BABAM2, BRISC and BRCA1-A complex member 2 in Sus scrofa

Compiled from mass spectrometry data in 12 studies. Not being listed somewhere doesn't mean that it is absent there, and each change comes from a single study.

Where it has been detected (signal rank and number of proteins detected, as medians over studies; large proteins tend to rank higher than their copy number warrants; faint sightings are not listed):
distal colon  no. 1300 of 3200 (1 study)
pancreas  no. 1900 of 6500 (2 studies, 1800 to 2000)
small intestine submucosa  no. 910 of 1300 (1 study)
proximal colon  no. 1700 of 3500 (1 study)
pancreatic ductal organoids  no. 2700 of 8300 (1 study)
liver  no. 2500 of 5600 (1 study)
lung  no. 2300 of 4600 (1 study)
heart left ventricle  no. 2100 of 3500 (1 study)
lung  no. 2800 of 6100 (1 study)
caudate nucleus  no. 2600 of 5100 (1 study)
cecum  no. 2300 of 3500 (1 study)
cerebral cortex  no. 2700 of 4600 (1 study)
right ventricle  no. 3100 of 5000 (1 study)
longissimus dorsi muscle  no. 3200 of 5100 (1 study)
right atrium  no. 3500 of 5200 (1 study)

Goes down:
6 months vs 0 months old, large-body Lijiang pigs [longissimus dorsi muscle of large-body Lijiang pigs]: quantified only in large 0 mo (n=3)